## DUF7, DUF724 domain-containing protein 7, Arabidopsis thaliana

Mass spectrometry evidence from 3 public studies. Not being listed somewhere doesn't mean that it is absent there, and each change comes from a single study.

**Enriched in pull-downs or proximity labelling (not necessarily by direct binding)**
histone H2B-TurboID pull-down vs nuclear TurboID-YFP control — biotin-labelled streptavidin pull-downs from transgenic Arabidopsis thaliana seedlings expressing nuclear TurboID-YFP — 5.2-fold (n=3)
CHR4 pull-down vs YFP alone — GFP-trap pull-downs from nuclei of Arabidopsis thaliana shoot tissue — quantified only in CHR4 bait (n=3)

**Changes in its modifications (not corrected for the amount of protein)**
S296 phosphorylation (Q8H0V4): phosphate vs phosphate-starved — Arabidopsis thaliana suspension cell cultures — 3.1-fold lower (n=4)